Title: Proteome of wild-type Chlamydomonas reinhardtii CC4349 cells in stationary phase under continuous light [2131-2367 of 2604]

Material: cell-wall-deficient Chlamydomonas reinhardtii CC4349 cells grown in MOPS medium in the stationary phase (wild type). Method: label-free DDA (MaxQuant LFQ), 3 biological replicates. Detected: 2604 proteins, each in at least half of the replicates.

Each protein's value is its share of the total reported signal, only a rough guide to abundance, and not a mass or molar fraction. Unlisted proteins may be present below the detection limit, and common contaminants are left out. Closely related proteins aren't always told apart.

* glycerol-3-phosphate dehydrogenase (CHLRE_13g577450v5): 17 ppm
* ABC transporter, multidrug resistance associated protein (CHLRE_03g174050v5): 17 ppm
* Protein SDA1 (CHLRE_06g277050v5): 17 ppm
* peptidyl-tRNA hydrolase (CHLRE_17g747297v5): 17 ppm
* Nucleoside phosphorylase domain-containing protein (CHLRE_08g363300v5): 17 ppm
* Tyrosine specific protein phosphatases domain-containing protein (CHLRE_02g077650v5): 17 ppm
* RRM domain-containing protein (CHLRE_12g549100v5): 17 ppm
* OST3/OST6 family protein (CHLRE_16g675602v5): 17 ppm, found in 2 of 3
* Uncharacterized protein (CHLRE_02g107850v5): 17 ppm
* FACT complex subunit SSRP1 (CHLRE_01g029450v5): 17 ppm
* Uncharacterized protein (CHLRE_09g390604v5): 17 ppm
* DEAD box RNA helicase (CHLRE_01g033832v5): 17 ppm
* Protein MEMO1 (CHLRE_02g096200v5): 17 ppm
* Uncharacterized protein (CHLRE_03g189500v5): 17 ppm
* Uncharacterized protein (CHLRE_02g084600v5): 17 ppm
* Glycoside hydrolase family 42 N-terminal domain-containing protein (CHLRE_02g117250v5): 17 ppm
* J domain-containing protein (CHLRE_06g260350v5): 17 ppm
* FAD-dependent oxidoreductase domain-containing protein 1 (CHLRE_07g346800v5): 17 ppm, found in 2 of 3
* Uncharacterized protein (CHLRE_13g584200v5): 17 ppm
* Translocation and assembly module TamB C-terminal domain-containing protein (CHLRE_05g243150v5): 17 ppm, found in 2 of 3
* Uncharacterized protein (CHLRE_06g278183v5): 17 ppm
* Pre-mRNA-splicing factor SPF27 (CHLRE_17g697350v5): 17 ppm
* Squalene monooxygenase (CHLRE_17g734644v5): 17 ppm
* Protein kinase domain-containing protein (CHLRE_07g337300v5): 17 ppm
* THO complex subunit 1 (CHLRE_16g695300v5): 17 ppm
* Uncharacterized protein (CHLRE_11g482001v5): 16 ppm
* Cre09.g388800.t1.2: 16 ppm
* C2H2-type domain-containing protein (CHLRE_17g701050v5): 16 ppm
* Uncharacterized protein (CHLRE_04g215950v5): 16 ppm
* Uncharacterized protein (CHLRE_03g188500v5): 16 ppm
* Galactose oxidase (CHLRE_16g685500v5): 16 ppm
* RNA helicase (CHLRE_12g540200v5): 16 ppm
* Meiosis-specific nuclear structural protein 1 (CHLRE_17g737100v5): 16 ppm
* rRNA adenine N(6)-methyltransferase (CHLRE_01g042900v5): 16 ppm
* Protein SGT1 homolog (CHLRE_12g513600v5): 16 ppm, found in 2 of 3
* RNA 3'-terminal-phosphate cyclase (ATP) (CHLRE_01g053288v5): 16 ppm
* Importin N-terminal domain-containing protein (CHLRE_02g084650v5): 16 ppm
* DEAD-box ATP-dependent RNA helicase 28 (CHLRE_10g420900v5): 16 ppm
* RNA helicase (CHLRE_02g118300v5): 16 ppm
* DUF1995 domain-containing protein (CHLRE_03g184550v5): 16 ppm
* Sphingomyelin phosphodiesterase 4 (CHLRE_06g278126v5): 16 ppm
* Uncharacterized protein (CHLRE_16g670617v5): 16 ppm
* Uncharacterized protein (CHLRE_01g022500v5): 16 ppm
* Tyrosine specific protein phosphatases domain-containing protein (CHLRE_07g317150v5): 16 ppm
* VWFA domain-containing protein (CHLRE_12g500550v5): 16 ppm
* tRNA (adenine(58)-N(1))-methyltransferase non-catalytic subunit TRM6 (CHLRE_12g543100v5): 16 ppm
* Coenzyme Q-binding protein COQ10 START domain-containing protein (CHLRE_09g400627v5): 16 ppm
* Uncharacterized protein (CHLRE_13g565650v5): 16 ppm
* Metallo-beta-lactamase domain-containing protein (CHLRE_13g575750v5): 16 ppm
* Uncharacterized protein (CHLRE_17g744997v5): 16 ppm, found in 2 of 3
* ABC transporter domain-containing protein (CHLRE_01g034950v5): 16 ppm
* Cre16.g676150.t1.2: 16 ppm, found in 2 of 3
* Cre12.g533000.t1.2: 16 ppm
* Electron transfer flavoprotein subunit beta (CHLRE_12g554953v5): 16 ppm
* Uncharacterized protein (CHLRE_02g082600v5): 16 ppm
* Uncharacterized protein (CHLRE_10g425700v5): 16 ppm
* Uncharacterized protein (CHLRE_05g232752v5): 16 ppm
* Prokaryotic-type class I peptide chain release factors domain-containing protein (CHLRE_16g673617v5): 16 ppm
* DEK-C domain-containing protein (CHLRE_07g325722v5): 16 ppm
* Dynein light chain 9 (CHLRE_10g428850v5): 16 ppm, found in 2 of 3
* Geranylgeranyl transferase type-2 subunit alpha (CHLRE_07g339350v5): 16 ppm
* Transmembrane 9 superfamily member (CHLRE_14g611850v5): 16 ppm, found in 2 of 3
* FAS1 domain-containing protein (CHLRE_12g492650v5): 16 ppm
* Uncharacterized protein (CHLRE_03g213425v5): 16 ppm
* Hydroxyproline O-arabinosyltransferase-like domain-containing protein (CHLRE_12g531450v5): 15 ppm, found in 2 of 3
* Uncharacterized protein (CHLRE_02g143550v5): 15 ppm
* Uncharacterized protein (CHLRE_17g728150v5): 15 ppm, found in 2 of 3
* ABC transporter domain-containing protein (CHLRE_12g547300v5): 15 ppm
* PUM-HD domain-containing protein (CHLRE_12g528950v5): 15 ppm
* Uncharacterized protein (CHLRE_06g283500v5): 15 ppm
* Uncharacterized protein (CHLRE_08g367550v5): 15 ppm
* Lactoylglutathione lyase (CHLRE_04g216100v5): 15 ppm, found in 2 of 3
* Flap endonuclease 1 (FEN1): 15 ppm, found in 2 of 3
* Carboxypeptidase (CHLRE_02g116500v5): 15 ppm, found in 2 of 3
* Peptidase S49 domain-containing protein (CHLRE_06g267700v5): 15 ppm
* Uncharacterized protein (CHLRE_17g725650v5): 15 ppm
* Ras-related protein Rab-1 (CHLRE_15g641800v5): 15 ppm
* DUF7148 domain-containing protein (CHLRE_03g189350v5): 15 ppm, found in 2 of 3
* MIR domain-containing protein (CHLRE_16g665450v5): 15 ppm
* cysteine--tRNA ligase (CHLRE_01g069472v5): 15 ppm, found in 2 of 3
* UBA domain-containing protein (CHLRE_01g030550v5): 15 ppm
* Isochorismatase-like domain-containing protein (CHLRE_09g403034v5): 15 ppm, found in 2 of 3
* Uncharacterized protein (CHLRE_12g514300v5): 15 ppm
* Methyltransferase type 11 domain-containing protein (CHLRE_08g375550v5): 15 ppm, found in 2 of 3
* Methyltransferase type 11 domain-containing protein (CHLRE_06g286300v5): 15 ppm
* Uncharacterized protein (CHLRE_06g278169v5): 15 ppm
* Uncharacterized protein (CHLRE_17g739550v5): 15 ppm
* palmitoyl-protein hydrolase (CHLRE_03g164350v5): 15 ppm
* dolichyl-diphosphooligosaccharide--protein glycotransferase (CHLRE_09g387245v5): 15 ppm
* Uncharacterized protein (CHLRE_12g515700v5): 15 ppm
* Pyridoxal phosphate homeostasis protein (CHLRE_01g010848v5): 15 ppm, found in 2 of 3
* Ubiquilin (CHLRE_15g637100v5): 15 ppm
* non-specific serine/threonine protein kinase (CHLRE_06g306800v5): 15 ppm
* GOLD domain-containing protein (CHLRE_07g315900v5): 15 ppm, found in 2 of 3
* alcohol dehydrogenase (NADP(+)) (CHLRE_14g623650v5): 15 ppm, found in 2 of 3
* PDZ domain-containing protein (CHLRE_16g690300v5): 15 ppm
* J domain-containing protein (CHLRE_10g420100v5): 15 ppm
* FGFR1 oncogene partner (FOP) N-terminal dimerisation domain-containing protein (CHLRE_09g398850v5): 15 ppm
* Plastid lipid-associated protein/fibrillin conserved domain-containing protein (CHLRE_01g039550v5): 14 ppm
* Endonuclease/exonuclease/phosphatase domain-containing protein (CHLRE_09g401145v5): 14 ppm, found in 2 of 3
* Uncharacterized protein (CHLRE_02g083300v5): 14 ppm
* C3H1-type domain-containing protein (CHLRE_16g689535v5): 14 ppm
* Cytochrome P450 (CHLRE_05g234100v5): 14 ppm
* COP9 signalosome complex subunit 2 (CHLRE_01g030800v5): 14 ppm, found in 2 of 3
* Cre03.g183200.t1.2: 14 ppm
* Corrinoid adenosyltransferase MMAB (CHLRE_01g005850v5): 14 ppm, found in 2 of 3
* Uncharacterized protein (CHLRE_10g428664v5): 14 ppm
* NADP-dependent oxidoreductase domain-containing protein (CHLRE_10g432900v5): 14 ppm
* CobW C-terminal domain-containing protein (CHLRE_01g052000v5): 14 ppm
* Small-subunit processome Utp12 domain-containing protein (CHLRE_10g438700v5): 14 ppm, found in 2 of 3
* Serine/threonine-protein phosphatase (CHLRE_03g199983v5): 14 ppm
* MHD2 domain-containing protein (CHLRE_11g467500v5): 14 ppm
* Tocopherol cyclase (CHLRE_01g013801v5): 14 ppm
* protein-serine/threonine phosphatase (CHLRE_16g672397v5): 14 ppm
* UV-B photoreceptor (CHLRE_05g230600v5): 14 ppm
* Phytanoyl-CoA dioxygenase (CHLRE_16g673281v5): 14 ppm, found in 2 of 3
* GST N-terminal domain-containing protein (CHLRE_10g456750v5): 14 ppm, found in 2 of 3
* Chloroplast Flu-like protein long form (CHLRE_10g460050v5): 14 ppm, found in 2 of 3
* Glucosamine 6-phosphate N-acetyltransferase (CHLRE_12g560200v5): 14 ppm
* Proteasome activator Blm10 mid region domain-containing protein (CHLRE_14g628702v5): 14 ppm
* Uncharacterized protein (CHLRE_09g395880v5): 14 ppm
* Malic enzyme (CHLRE_06g268750v5): 14 ppm, found in 2 of 3
* Cre12.g490700.t1.2: 14 ppm
* PRA1 family protein (CHLRE_01g012500v5): 14 ppm, found in 2 of 3
* Uncharacterized protein (CHLRE_01g048100v5): 14 ppm
* ADP-ribosylhydrolase ARH3 (CHLRE_06g278157v5): 14 ppm
* Ketoreductase domain-containing protein (CHLRE_02g103100v5): 13 ppm
* Ribosome-recycling factor, chloroplastic (CHLRE_12g545177v5): 13 ppm
* alanine--glyoxylate transaminase (CHLRE_03g182800v5): 13 ppm
* Cre08.g382350.t1.2: 13 ppm, found in 2 of 3
* Glutathione peroxidase (CHLRE_03g197750v5): 13 ppm, found in 2 of 3
* C2 NT-type domain-containing protein (CHLRE_10g446000v5): 13 ppm
* Uncharacterized protein (CHLRE_03g179941v5): 13 ppm, found in 2 of 3
* Intraflagellar transport protein 172 (IFT172): 13 ppm
* SET domain-containing protein (CHLRE_06g283200v5): 13 ppm, found in 2 of 3
* RNA helicase (CHLRE_12g513701v5): 13 ppm
* Cre06.g296700.t1.2: 13 ppm, found in 2 of 3
* Uncharacterized protein (CHLRE_09g416000v5): 13 ppm
* RRM domain-containing protein (CHLRE_02g095101v5): 13 ppm, found in 2 of 3
* Uncharacterized protein (CHLRE_08g377150v5): 13 ppm, found in 2 of 3
* Uncharacterized protein (CHLRE_06g273050v5): 13 ppm, found in 2 of 3
* DNA topoisomerase I (CHLRE_03g178600v5): 13 ppm, found in 2 of 3
* RING-type E3 ubiquitin transferase (CHLRE_09g389450v5): 13 ppm
* tRNA (guanine-N(7)-)-methyltransferase non-catalytic subunit (CHLRE_08g374800v5): 13 ppm
* CBM20 domain-containing protein (CHLRE_11g467712v5): 13 ppm
* CYTH domain-containing protein (CHLRE_16g662200v5): 13 ppm, found in 2 of 3
* Protein arginine N-methyltransferase 1 (PRMT1): 13 ppm
* Uncharacterized protein (CHLRE_12g529050v5): 13 ppm, found in 2 of 3
* Translation initiation factor eIF2B subunit beta (CHLRE_16g662902v5): 13 ppm
* Nuclear pore complex protein Nup85 (CHLRE_08g383650v5): 13 ppm, found in 2 of 3
* NECAP PHear domain-containing protein (CHLRE_13g580500v5): 13 ppm
* Uncharacterized protein (CHLRE_06g261400v5): 13 ppm
* AB hydrolase-1 domain-containing protein (CHLRE_08g383050v5): 13 ppm
* Uncharacterized protein (CHLRE_06g260200v5): 13 ppm, found in 2 of 3
* Uncharacterized protein (CHLRE_08g377200v5): 13 ppm
* PPM-type phosphatase domain-containing protein (CHLRE_04g212300v5): 13 ppm
* Cationic amino acid transporter C-terminal domain-containing protein (CHLRE_07g329050v5): 13 ppm, found in 2 of 3
* Thioredoxin domain-containing protein (CHLRE_13g586050v5): 13 ppm, found in 2 of 3
* Uncharacterized protein (CHLRE_14g609950v5): 13 ppm
* Peptidase M50 domain-containing protein (CHLRE_03g144164v5): 13 ppm
* Glycosyl hydrolase family 13 catalytic domain-containing protein (CHLRE_17g698850v5): 13 ppm, found in 2 of 3
* Uncharacterized protein (CHLRE_02g142126v5): 13 ppm
* Uncharacterized protein (CHLRE_06g260850v5): 13 ppm, found in 2 of 3
* Uncharacterized protein (CHLRE_12g506000v5): 13 ppm
* alpha-mannosidase (CHLRE_10g437950v5): 13 ppm, found in 2 of 3
* Uncharacterized protein (CHLRE_08g360100v5): 13 ppm, found in 2 of 3
* Conserved oligomeric Golgi complex subunit 4 (CHLRE_06g287250v5): 13 ppm
* Translocase of chloroplast 159/132 membrane anchor domain-containing protein (CHLRE_17g707500v5): 13 ppm, found in 2 of 3
* protein-serine/threonine phosphatase (CHLRE_02g141250v5): 13 ppm, found in 2 of 3
* Poly A polymerase head domain-containing protein (CHLRE_17g726100v5): 13 ppm
* Uncharacterized protein (CHLRE_12g500400v5): 13 ppm
* Uncharacterized protein (CHLRE_06g278195v5): 13 ppm
* Uncharacterized protein (CHLRE_02g107400v5): 13 ppm
* Uncharacterized protein (CHLRE_06g263200v5): 13 ppm
* Mitochondrial cytochrome c oxidase assembly protein PET191 (CHLRE_01g069107v5): 13 ppm, found in 2 of 3
* Uncharacterized protein (CHLRE_06g290350v5): 13 ppm
* FAD-binding PCMH-type domain-containing protein (CHLRE_08g370550v5): 12 ppm, found in 2 of 3
* Uncharacterized protein (CHLRE_03g180300v5): 12 ppm
* Uncharacterized protein (CHLRE_03g205800v5): 12 ppm
* peptidylprolyl isomerase (CHLRE_01g037400v5): 12 ppm
* Uncharacterized protein (CHLRE_03g158950v5): 12 ppm
* non-specific serine/threonine protein kinase (CHLRE_16g659400v5): 12 ppm
* Profilin (CHLRE_10g427250v5): 12 ppm, found in 2 of 3
* AAA+ ATPase domain-containing protein (CHLRE_16g676350v5): 12 ppm
* RRM domain-containing protein (CHLRE_12g544109v5): 12 ppm, found in 2 of 3
* type I protein arginine methyltransferase (CHLRE_02g141626v5): 12 ppm
* ABC1 atypical kinase-like domain-containing protein (CHLRE_07g347980v5): 12 ppm, found in 2 of 3
* Conserved oligomeric Golgi complex subunit 2 (CHLRE_09g402750v5): 12 ppm
* Lysosomal Pro-X carboxypeptidase (CHLRE_13g567650v5): 12 ppm
* PIH1 N-terminal domain-containing protein (CHLRE_10g467050v5): 12 ppm
* GPR1/FUN34/yaaH family protein (CHLRE_17g700750v5): 12 ppm
* COP9 signalosome complex subunit 4 (CHLRE_11g478240v5): 12 ppm, found in 2 of 3
* 5'-nucleotidase (CHLRE_13g573150v5): 12 ppm, found in 2 of 3
* CCAAT-binding factor domain-containing protein (CHLRE_16g659600v5): 12 ppm
* Uncharacterized protein (CHLRE_07g313500v5): 12 ppm
* NADP-dependent oxidoreductase domain-containing protein (CHLRE_11g467622v5): 12 ppm, found in 2 of 3
* non-specific serine/threonine protein kinase (CHLRE_06g278254v5): 12 ppm
* N-acetyltransferase domain-containing protein (CHLRE_13g586450v5): 12 ppm, found in 2 of 3
* Uncharacterized protein (CHLRE_17g735950v5): 12 ppm, found in 2 of 3
* Cre02.g113400.t1.2: 12 ppm, found in 2 of 3
* Uncharacterized protein (CHLRE_13g586200v5): 12 ppm
* Protein-serine/threonine kinase (CHLRE_05g241750v5): 12 ppm
* RRM domain-containing protein (CHLRE_16g695450v5): 12 ppm
* Nucleosome assembly protein (CHLRE_06g307600v5): 12 ppm, found in 2 of 3
* PHD-type domain-containing protein (CHLRE_08g380151v5): 12 ppm
* Calcineurin-like phosphoesterase domain-containing protein (CHLRE_13g589870v5): 12 ppm
* Uncharacterized protein (CHLRE_02g102450v5): 11 ppm, found in 2 of 3
* DUF2237 domain-containing protein (CHLRE_15g641600v5): 11 ppm, found in 2 of 3
* Xanthine/uracil permease (CHLRE_10g448450v5): 11 ppm, found in 2 of 3
* Cre10.g452900.t1.2: 11 ppm
* poly(A)-specific ribonuclease (CHLRE_03g157300v5): 11 ppm
* dihydropyrimidinase (CHLRE_02g097000v5): 11 ppm, found in 2 of 3
* Queuine tRNA-ribosyltransferase accessory subunit 2 (CHLRE_10g451000v5): 11 ppm
* Uncharacterized protein (CHLRE_12g529000v5): 11 ppm
* histone deacetylase (CHLRE_11g467785v5): 11 ppm, found in 2 of 3
* Ammonium transporter (CHLRE_14g629920v5): 11 ppm, found in 2 of 3
* Hypoxanthine phosphoribosyltransferase (CHLRE_17g708100v5): 11 ppm
* starch synthase (CHLRE_13g579598v5): 11 ppm, found in 2 of 3
* Uncharacterized protein (CHLRE_02g143567v5): 11 ppm, found in 2 of 3
* CID domain-containing protein (CHLRE_11g481900v5): 11 ppm
* UBC core domain-containing protein (CHLRE_08g370850v5): 11 ppm, found in 2 of 3
* Histone deacetylase domain-containing protein (CHLRE_11g477800v5): 11 ppm
* NIF system FeS cluster assembly NifU C-terminal domain-containing protein (CHLRE_18g748447v5): 11 ppm, found in 2 of 3
* Probable acetate kinase (CHLRE_09g396700v5): 11 ppm, found in 2 of 3
* Uncharacterized protein (CHLRE_09g391726v5): 11 ppm, found in 2 of 3
* ApaG domain-containing protein (CHLRE_01g005900v5): 11 ppm
* DAGKc domain-containing protein (CHLRE_10g448650v5): 11 ppm
* Heme oxygenase (CHLRE_11g467753v5): 11 ppm
* Glycosyl transferase CAP10 domain-containing protein (CHLRE_08g373346v5): 11 ppm, found in 2 of 3
* Uncharacterized protein (CHLRE_02g087100v5): 11 ppm, found in 2 of 3
* MYND-type domain-containing protein (CHLRE_16g694202v5): 11 ppm
* OCRE domain-containing protein (CHLRE_04g221350v5): 11 ppm
* AMP deaminase (CHLRE_12g531700v5): 11 ppm, found in 2 of 3
* Sfi1 spindle body domain-containing protein (CHLRE_09g404500v5): 11 ppm
* tRNA-dihydrouridine(47) synthase [NAD(P)(+)] (CHLRE_04g229948v5): 11 ppm, found in 2 of 3
* THO complex subunit 5 (CHLRE_17g705550v5): 10 ppm
* Microtubule nucleation factor SSNA1 (SSNA1): 10 ppm, found in 2 of 3